Complement C2 (B4E1Z4), Homo sapiens

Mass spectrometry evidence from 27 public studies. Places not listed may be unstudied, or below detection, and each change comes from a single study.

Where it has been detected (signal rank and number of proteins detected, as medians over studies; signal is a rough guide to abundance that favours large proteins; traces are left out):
• bronchoalveolar lavage fluid [#32 of 2000 (3 studies, 17 to 410)]
• kidney perfusate [#17 of 310 (1 study)]
• mitral valve [#49 of 1900 (2 studies, 47 to 51)]
• uterine fluid [#64 of 2400 (1 study)]
• vitreous humor [#42 of 600 (2 studies, 18 to 65)]
• thoracic aorta [#210 of 6800 (1 study)]
• breast [#170 of 4200 (2 studies, 140 to 200)]
• carotid artery [#68 of 370 (1 study)]
• ocular surface [#140 of 1600 (1 study)]
• mammary gland [#140 of 950 (1 study)]
• craniopharyngioma [#780 of 5300 (1 study)]
• vagina (microbial community with Homo sapiens) [#310 of 520 (1 study)]
• white matter [#1900 of 6900 (1 study)]
• colorectal adenoma [#1900 of 5200 (2 studies, 1600 to 2200)]
• skeletal muscle [#1700 of 2700 (1 study)]
• prefrontal cortex [#3200 of 8500 (1 study)]
• MDA-MB-468 cells [#4300 of 6700 (1 study)]

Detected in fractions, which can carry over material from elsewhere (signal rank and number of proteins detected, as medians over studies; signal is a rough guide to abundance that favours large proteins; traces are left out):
• cerebrospinal fluid, extracellular vesicles [#3 of 80 (1 study)]
• spinal microtissues, culture medium [#190 of 830 (1 study)]

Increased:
• co-culture with neural progenitor cells vs spheroids alone, in human MCF-7 breast cancer cells FACS-sorted from 3D spheroids: 1.4-fold (n=4)

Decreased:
• triple-negative breast tumor vs matched adjacent non-tumor tissue, in surgically resected breast tissue from patients with triple-negative breast cancer: 2.2-fold (n=9)

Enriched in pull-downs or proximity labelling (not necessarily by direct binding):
• anti-SND1 pull-down vs IgG, uninfected cells, in co-immunoprecipitations from human A549-ACE2 cells: 4.4-fold (n=2)

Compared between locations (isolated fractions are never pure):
• cerebrospinal fluid vs blood plasma, medulloblastoma patients, in Homo sapiens extracellular vesicles: 3-fold higher (n=3)
• subacromial bursa vs supraspinatus tendon, in Homo sapiens: 3.6-fold lower (n=7)